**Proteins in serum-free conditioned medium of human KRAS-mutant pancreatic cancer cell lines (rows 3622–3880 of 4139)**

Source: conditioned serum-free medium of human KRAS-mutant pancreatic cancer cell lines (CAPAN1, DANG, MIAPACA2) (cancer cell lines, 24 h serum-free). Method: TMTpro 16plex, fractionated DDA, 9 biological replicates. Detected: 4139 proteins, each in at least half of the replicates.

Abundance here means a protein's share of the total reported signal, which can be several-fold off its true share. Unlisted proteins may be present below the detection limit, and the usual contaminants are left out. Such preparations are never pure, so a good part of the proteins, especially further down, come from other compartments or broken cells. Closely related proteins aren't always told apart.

3622. LARP7 – La-related protein 7	16 ppm, known location: nucleus and nucleoplasm
3623. POLR1E – DNA-directed RNA polymerase I subunit RPA49	16 ppm, known location: nucleus and nucleolus
3624. VPS53 – Vacuolar protein sorting-associated protein 53 homolog	16 ppm, found in 6 of 9, known location: Golgi and endosome membrane
3625. FAM83H – Protein FAM83H	16 ppm, found in 6 of 9, known location: cytoplasm and cytoskeleton
3626. PPIL2 – RING-type E3 ubiquitin-protein ligase PPIL2	16 ppm, found in 6 of 9, known location: nucleus
3627. PPP6R1 – Serine/threonine-protein phosphatase 6 regulatory subunit 1	16 ppm, known location: cytoplasm
3628. CYHR1 – Cysteine and histidine-rich protein 1	16 ppm
3629. HPF1 – Histone PARylation factor 1	16 ppm, known location: chromosome and nucleus
3630. NOP53 – Ribosome biogenesis protein NOP53	16 ppm, known location: nucleus and nucleolus
3631. GATC – Glutamyl-tRNA(Gln) amidotransferase subunit C, mitochondrial	16 ppm, found in 6 of 9, known location: mitochondrion
3632. CARMIL1 – F-actin-uncapping protein LRRC16A	16 ppm, found in 6 of 9, known location: cytoplasm and cytoskeleton
3633. CNOT10 – CCR4-NOT transcription complex subunit 10	15 ppm, known location: cytoplasm and nucleus
3634. YJU2 – Splicing factor YJU2	15 ppm, found in 8 of 9, known location: nucleus
3635. CRMP1 – Dihydropyrimidinase-related protein 1	15 ppm, found in 6 of 9, known location: cytoplasm and cytoskeleton
3636. RANGRF – Ran guanine nucleotide release factor	15 ppm, found in 6 of 9, known location: nucleus and cytoplasm
3637. COMMD1 – COMM domain-containing protein 1	15 ppm, known location: nucleus and cytoplasm
3638. MED29 – Mediator of RNA polymerase II transcription subunit 29	15 ppm, known location: nucleus
3639. MX1 – Interferon-induced GTP-binding protein Mx1	15 ppm, known location: cytoplasm and endoplasmic reticulum
3640. GSK3A – Glycogen synthase kinase-3 alpha	15 ppm
3641. MIER1 – Mesoderm induction early response protein 1	15 ppm, known location: nucleus and cytoplasm
3642. FIS1 – Mitochondrial fission 1 protein	15 ppm, known location: mitochondrion and peroxisome
3643. SETD7 – Histone-lysine N-methyltransferase SETD7	15 ppm, known location: nucleus and chromosome
3644. PPP1R35 – Protein phosphatase 1 regulatory subunit 35	15 ppm, known location: cytoplasm and cytoskeleton
3645. WDR75 – WD repeat-containing protein 75	15 ppm, known location: nucleus and nucleolus
3646. MAPT – Microtubule-associated protein tau	15 ppm, known location: cytoplasm and cytosol
3647. CA13 – Carbonic anhydrase 13	15 ppm
3648. ELMO2 – Engulfment and cell motility protein 2	15 ppm, known location: cytoplasm and cytosol
3649. COG7 – Conserved oligomeric Golgi complex subunit 7	15 ppm, known location: Golgi
3650. LIMD1 – LIM domain-containing protein 1	15 ppm, known location: cytoplasm and nucleus
3651. TNFRSF1B – Tumor necrosis factor receptor superfamily member 1B	15 ppm, found in 6 of 9, known location: cell membrane and secreted
3652. ACTB – Actin, cytoplasmic 1	15 ppm, known location: cytoplasm and cytoskeleton
3653. GOLPH3 – Golgi phosphoprotein 3	15 ppm, known location: Golgi and mitochondrion
3654. UIMC1 – BRCA1-A complex subunit RAP80	15 ppm, known location: nucleus
3655. PRKAR1B – cAMP-dependent protein kinase type I-beta regulatory subunit	15 ppm, known location: cell membrane
3656. RSL24D1 – Probable ribosome biogenesis protein RLP24	15 ppm, known location: nucleus and nucleolus
3657. ZNF330 – Zinc finger protein 330	15 ppm, found in 6 of 9, known location: nucleus and nucleolus
3658. SLC7A6OS – Probable RNA polymerase II nuclear localization protein SLC7A6OS	15 ppm, known location: cytoplasm and nucleus
3659. NGLY1 – Peptide-N(4)-(N-acetyl-beta-glucosaminyl)asparagine amidase	15 ppm, found in 6 of 9, known location: cytoplasm
3660. CA12 – Carbonic anhydrase 12	15 ppm, known location: membrane and cell membrane
3661. MICA – MHC class I polypeptide-related sequence A	15 ppm, known location: cell membrane and cytoplasm
3662. IL7R – Interleukin-7 receptor subunit alpha	15 ppm, known location: cell membrane and secreted
3663. FAM177A1 – Protein FAM177A1	15 ppm
3664. SP100 – Nuclear autoantigen Sp-100	15 ppm, known location: nucleus and pml body
3665. CCNA2 – Cyclin-A2	15 ppm, known location: nucleus and cytoplasm
3666. SUDS3 – Sin3 histone deacetylase corepressor complex component SDS3	15 ppm, found in 6 of 9, known location: nucleus
3667. BCL9L – B-cell CLL/lymphoma 9-like protein	15 ppm, found in 6 of 9, known location: nucleus
3668. ABLIM1 – Actin-binding LIM protein 1	15 ppm, found in 6 of 9, known location: cytoplasm and cytoskeleton
3669. RPRD1A – Regulation of nuclear pre-mRNA domain-containing protein 1A	15 ppm, found in 6 of 9, known location: nucleus
3670. ACE – Angiotensin-converting enzyme	15 ppm, found in 6 of 9, known location: cell membrane and cytoplasm
3671. LRP6 – Low-density lipoprotein receptor-related protein 6	15 ppm, found in 6 of 9, known location: cell membrane and endoplasmic reticulum
3672. NUDT16L1 – Tudor-interacting repair regulator protein	15 ppm, known location: nucleus
3673. RRAGC – Ras-related GTP-binding protein C	15 ppm, known location: cytoplasm and nucleus
3674. IL13RA1 – Interleukin-13 receptor subunit alpha-1	15 ppm, found in 6 of 9, known location: membrane
3675. CCDC126 – Coiled-coil domain-containing protein 126	15 ppm, found in 6 of 9, known location: secreted
3676. GABPA – GA-binding protein alpha chain	15 ppm, found in 6 of 9, known location: nucleus
3677. TMA16 – Translation machinery-associated protein 16	15 ppm, known location: nucleus
3678. LEMD2 – LEM domain-containing protein 2	15 ppm, found in 6 of 9, known location: nucleus and cytoplasm
3679. GALNT6 – Polypeptide N-acetylgalactosaminyltransferase 6	15 ppm, found in 6 of 9, known location: Golgi
3680. STK3 – Serine/threonine-protein kinase 3	15 ppm, known location: cytoplasm and nucleus
3681. TNFRSF10A – Tumor necrosis factor receptor superfamily member 10A	15 ppm, known location: cell membrane and membrane raft
3682. OSBPL3 – Oxysterol-binding protein-related protein 3	15 ppm, found in 6 of 9, known location: endoplasmic reticulum and cytoplasm
3683. ABHD14A – Protein ABHD14A	15 ppm, found in 6 of 9, known location: cytoplasm and membrane
3684. TBCE – Tubulin-specific chaperone E	14 ppm, known location: cytoplasm and cytoskeleton
3685. NF1 – Neurofibromin	14 ppm, known location: nucleus and nucleolus
3686. ASAP1 – Arf-GAP with SH3 domain, ANK repeat and PH domain-containing protein 1	14 ppm, known location: cytoplasm and membrane
3687. DDX41 – Probable ATP-dependent RNA helicase DDX41	14 ppm, known location: nucleus and cytoplasm
3688. NUP210 – Nuclear pore membrane glycoprotein 210	14 ppm, found in 6 of 9, known location: nucleus and nuclear pore complex
3689. ELFN1 – Protein ELFN1	14 ppm, known location: membrane and cell projection
3690. F13A1 – Coagulation factor XIII A chain	14 ppm, known location: cytoplasm and secreted
3691. EPB41 – Protein 4.1	14 ppm, known location: cytoplasm and cytoskeleton
3692. ENSEMBL:ENSBTAP00000014147 – (Bos taurus) 12 kDa protein	14 ppm
3693. CCDC112 – Coiled-coil domain-containing protein 112	14 ppm, found in 6 of 9, known location: cytoplasm and cytoskeleton
3694. VIL1 – Villin-1	14 ppm, known location: cytoplasm and cytoskeleton
3695. AURKA – Aurora kinase A	14 ppm, found in 6 of 9, known location: cytoplasm and cytoskeleton
3696. WIZ – Protein Wiz	14 ppm, found in 6 of 9, known location: nucleus
3697. FNBP1 – Formin-binding protein 1	14 ppm, found in 6 of 9, known location: cytoplasm and cytoskeleton
3698. NAA30 – N-alpha-acetyltransferase 30	14 ppm, found in 6 of 9, known location: cytoplasm and nucleus
3699. GCNT3 – Beta-1,3-galactosyl-O-glycosyl-glycoprotein beta-1,6-N-acetylglucosaminyltransferase 3	14 ppm, found in 6 of 9, known location: Golgi
3700. BMP5 – Bone morphogenetic protein 5	14 ppm, found in 6 of 9, known location: secreted
3701. COMMD6 – COMM domain-containing protein 6	14 ppm, found in 6 of 9, known location: nucleus and cytoplasm
3702. MON2 – Protein MON2 homolog	14 ppm, known location: early endosome membrane
3703. MPP1 – 55 kDa erythrocyte membrane protein	14 ppm, known location: cell membrane and cell projection
3704. ZNG1B – Zinc-regulated GTPase metalloprotein activator 1B	14 ppm, known location: nucleus
3705. PTPRD – Receptor-type tyrosine-protein phosphatase delta	14 ppm, found in 6 of 9, known location: membrane
3706. KLKB1 – Plasma kallikrein	14 ppm, known location: secreted
3707. KCMF1 – E3 ubiquitin-protein ligase KCMF1	14 ppm, known location: cytoplasm and late endosome
3708. ERCC6L – DNA excision repair protein ERCC-6-like	14 ppm, known location: chromosome and centromere
3709. CTCF – Transcriptional repressor CTCF	14 ppm, known location: nucleus and nucleoplasm
3710. HOMER1 – Homer protein homolog 1	14 ppm, found in 6 of 9, known location: cytoplasm and postsynaptic density
3711. CDA – Cytidine deaminase	14 ppm, found in 6 of 9
3712. UQCRB – Cytochrome b-c1 complex subunit 7	14 ppm, known location: mitochondrion
3713. CTSF – Cathepsin F	14 ppm, known location: lysosome
3714. NPTN – Neuroplastin	14 ppm, found in 6 of 9, known location: cell membrane and postsynaptic density
3715. PRMT6 – Protein arginine N-methyltransferase 6	14 ppm, known location: nucleus
3716. ARFGEF2 – Brefeldin A-inhibited guanine nucleotide-exchange protein 2	14 ppm, known location: cytoplasm and membrane
3717. ELP2 – Elongator complex protein 2	14 ppm, known location: cytoplasm and nucleus
3718. TAF10 – Transcription initiation factor TFIID subunit 10	14 ppm, known location: nucleus
3719. TSC22D1 – TSC22 domain family protein 1	14 ppm, found in 6 of 9, known location: cytoplasm and nucleus
3720. CWC22 – Pre-mRNA-splicing factor CWC22 homolog	13 ppm, known location: nucleus
3721. NFATC2IP – NFATC2-interacting protein	13 ppm, found in 6 of 9, known location: nucleus and cytoplasm
3722. CENPV – Centromere protein V	13 ppm, found in 6 of 9, known location: chromosome and centromere
3723. XPNPEP3 – Xaa-Pro aminopeptidase 3	13 ppm, found in 6 of 9, known location: mitochondrion and cytoplasm
3724. MPG – DNA-3-methyladenine glycosylase	13 ppm, known location: cytoplasm and mitochondrion
3725. ATF7IP – Activating transcription factor 7-interacting protein 1	13 ppm, known location: nucleus
3726. EDC3 – Enhancer of mRNA-decapping protein 3	13 ppm, found in 6 of 9, known location: cytoplasm and p-body
3727. AKT1 – RAC-alpha serine/threonine-protein kinase	13 ppm, found in 6 of 9, known location: cytoplasm and nucleus
3728. REPS1 – RalBP1-associated Eps domain-containing protein 1	13 ppm, found in 6 of 9, known location: membrane and clathrin-coated pit
3729. TNXB – Tenascin-X	13 ppm, found in 6 of 9, known location: secreted and extracellular space
3730. PDGFRA – Platelet-derived growth factor receptor alpha	13 ppm, found in 6 of 9, known location: cell membrane and cell projection
3731. BACC1 – BPTF-associated chromatin complex component 1	13 ppm, found in 6 of 9, known location: nucleus
3732. DPP4 – Dipeptidyl peptidase 4	13 ppm, known location: secreted and cell membrane
3733. YARS2 – Tyrosine--tRNA ligase, mitochondrial	13 ppm, known location: mitochondrion
3734. HIF1AN – Hypoxia-inducible factor 1-alpha inhibitor	13 ppm, known location: nucleus and cytoplasm
3735. ZNHIT6 – Box C/D snoRNA protein 1	13 ppm
3736. ADAMTS15 – A disintegrin and metalloproteinase with thrombospondin motifs 15	13 ppm, found in 6 of 9, known location: secreted and extracellular space
3737. MID1 – E3 ubiquitin-protein ligase Midline-1	13 ppm, found in 6 of 9, known location: cytoplasm and cytoskeleton
3738. ANKRD17 – Ankyrin repeat domain-containing protein 17	13 ppm, found in 6 of 9, known location: cytoplasm and nucleus
3739. ITGA4 – Integrin alpha-4	13 ppm, known location: membrane
3740. PCYOX1 – Prenylcysteine oxidase 1	13 ppm, known location: lysosome
3741. MAEA – E3 ubiquitin-protein transferase MAEA	13 ppm, found in 6 of 9, known location: cytoplasm and nucleus
3742. PTP4A2 – Protein tyrosine phosphatase type IVA 2	13 ppm, found in 6 of 9, known location: cell membrane and early endosome
3743. YIPF4 – Protein YIPF4	13 ppm, found in 6 of 9, known location: Golgi
3744. PARVB – Beta-parvin	13 ppm, known location: cell junction and focal adhesion
3745. RPN2 – Dolichyl-diphosphooligosaccharide--protein glycosyltransferase subunit 2	13 ppm, known location: endoplasmic reticulum
3746. WAC – WW domain-containing adapter protein with coiled-coil	13 ppm, found in 6 of 9, known location: nucleus
3747. TMEM165 – Putative divalent cation/proton antiporter TMEM165	13 ppm, known location: Golgi
3748. ENOSF1 – Mitochondrial enolase superfamily member 1	13 ppm, known location: mitochondrion
3749. STX3 – Syntaxin-3	13 ppm, known location: apical cell membrane and nucleus
3750. TBC1D23 – TBC1 domain family member 23	13 ppm, found in 6 of 9, known location: Golgi and cytoplasmic vesicle
3751. VWA5A – von Willebrand factor A domain-containing protein 5A	13 ppm, found in 6 of 9
3752. ASCC2 – Activating signal cointegrator 1 complex subunit 2	13 ppm, known location: nucleus
3753. SYNRG – Synergin gamma	13 ppm, found in 6 of 9, known location: cytoplasm and Golgi
3754. GLMN – Glomulin	13 ppm, found in 6 of 9
3755. SYF2 – Pre-mRNA-splicing factor SYF2	13 ppm, found in 6 of 9, known location: nucleus
3756. DOCK9 – Dedicator of cytokinesis protein 9	13 ppm, found in 6 of 9, known location: endomembrane system
3757. KIF1B – Kinesin-like protein KIF1B	13 ppm, found in 6 of 9, known location: cytoplasm and cytoskeleton
3758. EPHB3 – Ephrin type-B receptor 3	13 ppm, found in 6 of 9, known location: cell membrane and cell projection
3759. FXYD2 – Sodium/potassium-transporting ATPase subunit gamma	13 ppm, known location: membrane
3760. C9orf40 – Uncharacterized protein C9orf40	13 ppm
3761. PYROXD1 – Pyridine nucleotide-disulfide oxidoreductase domain-containing protein 1	13 ppm, found in 6 of 9, known location: nucleus and cytoplasm
3762. DUSP12 – Dual specificity protein phosphatase 12	13 ppm, found in 6 of 9, known location: nucleus and cytoplasm
3763. TUBGCP3 – Gamma-tubulin complex component 3	13 ppm, known location: cytoplasm and cytoskeleton
3764. NUP205 – Nuclear pore complex protein Nup205	13 ppm, known location: nucleus and nuclear pore complex
3765. ACAA1 – 3-ketoacyl-CoA thiolase, peroxisomal	13 ppm, known location: peroxisome
3766. LGALS7 – Galectin-7	13 ppm, found in 6 of 9, known location: cytoplasm and nucleus
3767. VWA2 – von Willebrand factor A domain-containing protein 2	13 ppm, found in 6 of 9, known location: secreted
3768. ZZEF1 – Zinc finger ZZ-type and EF-hand domain-containing protein 1	13 ppm, found in 6 of 9
3769. PIH1D1 – PIH1 domain-containing protein 1	13 ppm, found in 6 of 9, known location: nucleus
3770. KIF5C – Kinesin heavy chain isoform 5C	12 ppm, known location: cytoplasm and cytoskeleton
3771. GLS – Glutaminase kidney isoform, mitochondrial	12 ppm, found in 6 of 9, known location: mitochondrion and cytoplasm
3772. MMP19 – Matrix metalloproteinase-19	12 ppm, known location: secreted and extracellular space
3773. AKAP8L – A-kinase anchor protein 8-like	12 ppm, known location: nucleus and pml body
3774. KISS1 – Metastasis-suppressor KiSS-1	12 ppm, found in 6 of 9, known location: secreted
3775. ZC3HC1 – Zinc finger C3HC-type protein 1	12 ppm, found in 6 of 9, known location: nucleus
3776. COL2A1 – Collagen alpha-1(II) chain	12 ppm, known location: secreted and extracellular space
3777. EIF2D – Eukaryotic translation initiation factor 2D	12 ppm, known location: cytoplasm
3778. YTHDF1 – YTH domain-containing family protein 1	12 ppm, known location: cytoplasm and p-body
3779. TPRKB – EKC/KEOPS complex subunit TPRKB	12 ppm, found in 6 of 9, known location: cytoplasm and cytosol
3780. IGFL1 – Insulin growth factor-like family member 1	12 ppm, found in 6 of 9, known location: secreted
3781. OXSM – 3-oxoacyl-[acyl-carrier-protein] synthase, mitochondrial	12 ppm, found in 6 of 9, known location: mitochondrion
3782. EFL1 – Elongation factor-like GTPase 1	12 ppm
3783. MAP7 – Ensconsin	12 ppm, found in 6 of 9, known location: cytoplasm and perinuclear region
3784. PCM1 – Pericentriolar material 1 protein	12 ppm, found in 6 of 9, known location: cytoplasm and cytoskeleton
3785. DDX20 – Probable ATP-dependent RNA helicase DDX20	12 ppm, found in 6 of 9, known location: cytoplasm and nucleus
3786. CHIA – Acidic mammalian chitinase	12 ppm, found in 6 of 9, known location: secreted and cytoplasm
3787. ESAM – Endothelial cell-selective adhesion molecule	12 ppm, known location: cell junction and adherens junction
3788. MIA2 – Melanoma inhibitory activity protein 2	12 ppm, found in 6 of 9, known location: endoplasmic reticulum
3789. BBLN – Bublin coiled-coil protein	12 ppm, known location: cell junction and cytoplasm
3790. ICAM5 – Intercellular adhesion molecule 5	12 ppm, known location: membrane
3791. GNA13 – Guanine nucleotide-binding protein subunit alpha-13	12 ppm, found in 6 of 9, known location: cell membrane and melanosome
3792. KNOP1 – Lysine-rich nucleolar protein 1	12 ppm, known location: nucleus and nucleolus
3793. NDUFA5 – NADH dehydrogenase [ubiquinone] 1 alpha subcomplex subunit 5	12 ppm, known location: mitochondrion
3794. UACA – Uveal autoantigen with coiled-coil domains and ankyrin repeats	12 ppm, known location: nucleus and cytoplasm
3795. FARP1 – FERM, ARHGEF and pleckstrin domain-containing protein 1	12 ppm, found in 6 of 9, known location: cell membrane and synapse
3796. NPW – Neuropeptide W	12 ppm, known location: secreted
3797. PRC1 – Protein regulator of cytokinesis 1	12 ppm, known location: nucleus and cytoplasm
3798. CST7 – Cystatin-F	12 ppm, found in 6 of 9, known location: secreted and cytoplasm
3799. METTL3 – N(6)-adenosine-methyltransferase catalytic subunit METTL3	12 ppm, known location: nucleus and cytoplasm
3800. PAAF1 – Proteasomal ATPase-associated factor 1	12 ppm
3801. NAF1 – H/ACA ribonucleoprotein complex non-core subunit NAF1	12 ppm, known location: cytoplasm and nucleus
3802. ACOX1 – Peroxisomal acyl-coenzyme A oxidase 1	12 ppm, found in 6 of 9, known location: peroxisome
3803. NUDT15 – Nucleotide triphosphate diphosphatase NUDT15	12 ppm, found in 6 of 9
3804. TATDN3 – Deoxyribonuclease TATDN3	12 ppm, found in 6 of 9, known location: nucleus
3805. MXRA7 – Matrix-remodeling-associated protein 7	12 ppm, known location: membrane
3806. CHML – Rab proteins geranylgeranyltransferase component A 2	12 ppm, found in 6 of 9, known location: cytoplasm and cytosol
3807. CTDP1 – RNA polymerase II subunit A C-terminal domain phosphatase	12 ppm, found in 6 of 9, known location: nucleus and cytoplasm
3808. ERBB3 – Receptor tyrosine-protein kinase erbB-3	12 ppm, found in 6 of 9, known location: cell membrane and secreted
3809. HGF – Hepatocyte growth factor	12 ppm, found in 6 of 9
3810. SNX8 – Sorting nexin-8	12 ppm, known location: early endosome membrane
3811. ENSEMBL:ENSBTAP00000023402 – (Bos taurus) 46 kDa protein	12 ppm, found in 6 of 9
3812. TBC1D10B – TBC1 domain family member 10B	12 ppm, known location: cytoplasm and cell membrane
3813. MT2A – Metallothionein-2	12 ppm
3814. MSRA – Mitochondrial peptide methionine sulfoxide reductase	12 ppm, found in 6 of 9, known location: mitochondrion and cytoplasm
3815. VPS16 – Vacuolar protein sorting-associated protein 16 homolog	12 ppm, found in 6 of 9, known location: late endosome membrane and lysosome
3816. ZBTB7A – Zinc finger and BTB domain-containing protein 7A	12 ppm, found in 6 of 9, known location: nucleus
3817. STRBP – Spermatid perinuclear RNA-binding protein	12 ppm, found in 6 of 9, known location: cytoplasm
3818. ABI3BP – Target of Nesh-SH3	12 ppm, found in 6 of 9, known location: secreted
3819. MCRIP1 – Mapk-regulated corepressor-interacting protein 1	12 ppm, found in 6 of 9, known location: nucleus and cytoplasm
3820. PCID2 – PCI domain-containing protein 2	11 ppm, found in 6 of 9, known location: cytoplasm and nucleus
3821. BOLA3 – BolA-like protein 3	11 ppm, found in 6 of 9, known location: mitochondrion
3822. PCDHGA2 – Protocadherin gamma-A2	11 ppm, found in 6 of 9, known location: cell membrane
3823. EXOC3 – Exocyst complex component 3	11 ppm, found in 6 of 9, known location: cytoplasm and perinuclear region
3824. PHF14 – PHD finger protein 14	11 ppm, known location: nucleus and chromosome
3825. ESRP1 – Epithelial splicing regulatory protein 1	11 ppm, found in 6 of 9, known location: nucleus
3826. EVA1B – Protein eva-1 homolog B	11 ppm, known location: membrane
3827. CD276 – CD276 antigen	11 ppm, found in 6 of 9, known location: membrane
3828. YES1 – Tyrosine-protein kinase Yes	11 ppm, known location: cell membrane and cytoplasm
3829. ATF2 – Cyclic AMP-dependent transcription factor ATF-2	11 ppm, found in 6 of 9, known location: nucleus and cytoplasm
3830. SYNJ2BP – Synaptojanin-2-binding protein	11 ppm, known location: mitochondrion
3831. KRAS – GTPase KRas	11 ppm, found in 6 of 9, known location: cell membrane and endomembrane system
3832. DDHD2 – Triacylglycerol hydrolase DDHD2	11 ppm, found in 6 of 9, known location: cytoplasm and cytosol
3833. FN1 – Fibronectin	11 ppm, known location: secreted and extracellular space
3834. REEP6 – Receptor expression-enhancing protein 6	11 ppm, found in 6 of 9, known location: endoplasmic reticulum and cytoplasmic vesicle
3835. CHST11 – Carbohydrate sulfotransferase 11	11 ppm, known location: Golgi
3836. TOE1 – Target of EGR1 protein 1	11 ppm, found in 6 of 9, known location: nucleus and nucleolus
3837. CHPF – Chondroitin sulfate synthase 2	11 ppm, found in 6 of 9, known location: Golgi and cytoplasm
3838. TFCP2 – Alpha-globin transcription factor CP2	11 ppm, known location: nucleus
3839. CDK5 – Cyclin-dependent kinase 5	11 ppm, known location: cytoplasm and nucleus
3840. PHLDB1 – Pleckstrin homology-like domain family B member 1	11 ppm, found in 6 of 9
3841. DMAP1 – DNA methyltransferase 1-associated protein 1	11 ppm, known location: nucleus and cytoplasm
3842. C1orf50 – Uncharacterized protein C1orf50	11 ppm, found in 6 of 9
3843. APLP1 – Amyloid beta precursor like protein 1	11 ppm, found in 6 of 9, known location: cell membrane and cytoplasm
3844. TBC1D4 – TBC1 domain family member 4	11 ppm, known location: cytoplasm
3845. UBE4B – Ubiquitin conjugation factor E4 B	11 ppm, found in 6 of 9, known location: cytoplasm and nucleus
3846. C1RL – Complement C1r subcomponent-like protein	11 ppm, found in 6 of 9, known location: secreted
3847. POTEJ – POTE ankyrin domain family member J	11 ppm, found in 6 of 9
3848. DDX55 – ATP-dependent RNA helicase DDX55	11 ppm, found in 6 of 9, known location: nucleus and nucleoplasm
3849. VPS4A – Vacuolar protein sorting-associated protein 4A	11 ppm, found in 6 of 9, known location: late endosome membrane and midbody
3850. SMAP2 – Stromal membrane-associated protein 2	11 ppm, found in 6 of 9, known location: cytoplasm
3851. NPY – Pro-neuropeptide Y	11 ppm, known location: secreted and cytoplasmic vesicle
3852. RAC2 – Ras-related C3 botulinum toxin substrate 2	11 ppm, found in 6 of 9, known location: cytoplasm
3853. VPS28 – Vacuolar protein sorting-associated protein 28 homolog	11 ppm, known location: cell membrane and late endosome membrane
3854. CLEC3B – Tetranectin	11 ppm, known location: secreted
3855. COG5 – Conserved oligomeric Golgi complex subunit 5	11 ppm, found in 6 of 9, known location: cytoplasm and cytosol
3856. ILF3 – Interleukin enhancer-binding factor 3	11 ppm, known location: nucleus and nucleolus
3857. DVL2 – Segment polarity protein dishevelled homolog DVL-2	11 ppm, found in 6 of 9, known location: cell membrane and cytoplasm
3858. DUS2 – tRNA-dihydrouridine(20) synthase [NAD(P)+]-like	11 ppm, known location: cytoplasm and endoplasmic reticulum
3859. PARD3 – Partitioning defective 3 homolog	11 ppm, known location: cytoplasm and endomembrane system
3860. ARMC8 – Armadillo repeat-containing protein 8	11 ppm, known location: nucleus and cytoplasm
3861. UBE3C – Ubiquitin-protein ligase E3C	11 ppm, found in 6 of 9
3862. ATAD3B – ATPase family AAA domain-containing protein 3B	11 ppm, found in 6 of 9, known location: mitochondrion
3863. ANAPC16 – Anaphase-promoting complex subunit 16	11 ppm, known location: cytoplasm and nucleus
3864. DCP1A – mRNA-decapping enzyme 1A	11 ppm, found in 6 of 9, known location: cytoplasm and p-body
3865. RAB3D – Ras-related protein Rab-3D	11 ppm, found in 6 of 9, known location: cell membrane
3866. SPRYD4 – SPRY domain-containing protein 4	10 ppm, found in 6 of 9
3867. SARS2 – Serine--tRNA ligase, mitochondrial	10 ppm, known location: mitochondrion
3868. QKI – KH domain-containing RNA-binding protein QKI	10 ppm, known location: nucleus and cytoplasm
3869. B4GALNT1 – Beta-1,4 N-acetylgalactosaminyltransferase 1	10 ppm, found in 6 of 9, known location: Golgi
3870. SRGAP1 – SLIT-ROBO Rho GTPase-activating protein 1	10 ppm, found in 6 of 9
3871. CROT – Peroxisomal carnitine O-octanoyltransferase	10 ppm, found in 6 of 9, known location: peroxisome
3872. ABI2 – Abl interactor 2	10 ppm, found in 6 of 9, known location: cytoplasm and nucleus
3873. QPRT – Nicotinate-nucleotide pyrophosphorylase [carboxylating]	10 ppm, found in 6 of 9
3874. STAT5B – Signal transducer and activator of transcription 5B	10 ppm, found in 6 of 9, known location: cytoplasm and nucleus
3875. CALCOCO2 – Calcium-binding and coiled-coil domain-containing protein 2	10 ppm, found in 6 of 9, known location: cytoplasm and perinuclear region
3876. NSA2 – Ribosome biogenesis protein NSA2 homolog	10 ppm, found in 6 of 9, known location: nucleus and nucleolus
3877. ASPSCR1 – Tether containing UBX domain for GLUT4	10 ppm, found in 6 of 9, known location: endomembrane system and endoplasmic reticulum
3878. EGLN1 – Egl nine homolog 1	10 ppm, found in 6 of 9, known location: cytoplasm and nucleus
3879. NUF2 – Kinetochore protein Nuf2	10 ppm, known location: nucleus and chromosome
3880. CYTL1 – Cytokine-like protein 1	10 ppm, found in 6 of 9, known location: secreted